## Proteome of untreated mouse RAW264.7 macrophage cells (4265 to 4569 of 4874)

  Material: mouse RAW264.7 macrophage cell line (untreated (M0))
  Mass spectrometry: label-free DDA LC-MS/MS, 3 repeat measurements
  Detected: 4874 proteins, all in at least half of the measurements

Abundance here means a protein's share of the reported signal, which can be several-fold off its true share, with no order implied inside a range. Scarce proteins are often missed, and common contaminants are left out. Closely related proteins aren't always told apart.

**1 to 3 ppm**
  Abcb6
  Abcd4
  Acad11
  Acsf3
  Adam8
  Adprm
  Afg1l
  Afg3l1
  Agmo
  Akap1
  Akap8l
  Akap9
  Akr1b7
  Aldh7a1
  Anapc5
  Ap5b1
  Apobec3
  App
  Arfip2
  Arhgap10
  Armt1
  Asf1b
  Atf7
  Atg12
  Atg16l1
  Atp6v0a2
  Atp8a1
  Atp8b5
  B3galt6
  Bcar3
  Bmp2k
  Brd3
  Calhm2
  Card19
  Carnmt1
  Cbll1
  Cbx8
  Cc2d1a
  Ccdc134
  Ccdc90b
  Ccnb1
  Cd300a
  Cdan1
  Cdc34
  Cdk16
  Chchd5
  Chd8
  Chmp6
  Clec10a
  Clec4d
  Cln8
  Cnot10
  Cnot2
  Cog3
  Coq3
  Cpsf7
  Creld1
  Csf2ra
  Ctif
  Ctse
  Cyp27a1
  Cyp51a1
  Cyth1
  Daam1
  Dap
  Daxx
  Dctpp1
  Dda1
  Dhx33
  Dipk2a
  Dnajc1
  Dnttip1
  Dym
  Ecsit
  Eef1akmt4
  Ell
  Elp5
  Elp6
  Emilin2
  Ercc3
  Fam118b
  Fam210a
  Fam234b
  Fam76a
  Fam76b
  Fanci
  Fbxl20
  Fbxo4
  Fbxo6
  Fcgr3
  Fibp
  Fig4
  Fmnl3
  Fn3krp
  Foxk2
  Foxp1
  Fsaf1
  Fuom
  Fyco1
  Fyn
  G6pc3
  Gatb
  Gcfc2
  Gde1
  Ggct
  Gins2
  Gle1
  Gpalpp1
  Gpatch8
  Gpn1
  Grk6
  Gtf2h1
  Gtf2h2
  H2-T23
  Hdac10
  Hdhd5
  Hectd3
  Herc2
  Herc6
  Hps5
  Ift25
  Impact
  Ino80
  Ino80c
  Inpp5b
  Ints6
  Ints8
  Ipo13
  Irak3
  Irf8
  Isca2
  Isg20
  Itm2c
  Kct2
  Khdc4
  Kiaa0513
  Kif3a
  Lars2
  Lck
  Lemd2
  Leng8
  Lman2l
  Lmf1
  Lpgat1
  Lrrc8c
  Mbnl2
  Mecp2
  Med22
  Med24
  Mettl26
  Mettl6
  Mgat1
  Mgat4b
  Mrgbp
  Mrps18c
  Mrps28
  Mrtfa
  Mthfs
  Mtif2
  Mtmr9
  Mtres1
  Myo6
  Nabp2
  Nav1
  Ndel1
  Ndufaf5
  Nedd1
  Nfkbia
  Nom1
  Nsd3
  Nsmce3
  Nsrp1
  Nudt19
  Ormdl2
  Osbpl2
  Pan3
  Pcif1
  Pdcl
  Pdpk1
  Pdpr
  Pecr
  Pex10
  Pex16
  Pgap1
  Pgm2l1
  Pgm5
  Phip
  Piezo1
  Pikfyve
  Pip5k1c
  Pklr
  Plcb2
  Pld3
  Pmf1
  Pnpo
  Polr2m
  Polr3c
  Polr3d
  Pomp
  Pop4
  Ppp1r12c
  Ppp4r4
  Pqbp1
  Prkch
  Prkx
  Psen1
  Ptdss1
  Pten
  Q3UE31 (Uncharacterized protein KIAA0930 homolog)
  Q8K039 (Uncharacterized protein KIAA1143 homolog)
  R3hdm4
  Raf1
  Rasa2
  Rbmx
  Rbmx2
  Rgs3
  Rhot2
  Rictor
  Rnf121
  Rngtt
  Rprd1a
  Rps6ka1
  Rufy3
  Samsn1
  Sars2
  Scarb1
  Scrn3
  Sdc4
  Senp1
  Serhl
  Setd1a
  Setdb1
  Sft2d3
  Sgf29
  Sgk3
  Sh2b2
  Sh2b3
  Slain2
  Slc11a2
  Slc1a4
  Slc25a45
  Slc25a46
  Slc27a1
  Slc35e1
  Slc39a11
  Slc39a14
  Smcr8
  Smg1
  Sp3
  Spast
  Spc24
  Spin1
  Spryd7
  Ssh3
  Steep1
  Stim2
  Stk38l
  Surf1
  Tacc3
  Taf9
  Tamm41
  Tanc1
  Tax1bp1
  Tdrd3
  Tia1
  Timmdc1
  Tk1
  Tmed1
  Tmed3
  Tmem104
  Tmem135
  Tmem167b
  Tmem9b
  Tmod2
  Tnfsf9
  Toe1
  Tp53rkb
  Tpk1
  Trafd1
  Trappc6b
  Trim32
  Trub1
  Tsen2
  Ttf2
  Tubgcp2
  Tut1
  Tyms
  Tyw1
  Ube2e1
  Uckl1
  Usp34
  Vps37a
  Vps37b
  Wdfy3
  Wdr41
  Wdr7
  Whr1
  Wiz
  Yipf6
  Ythdf1
  Zdhhc21
  Znf346
  Znf687
  Znf800
  Zwint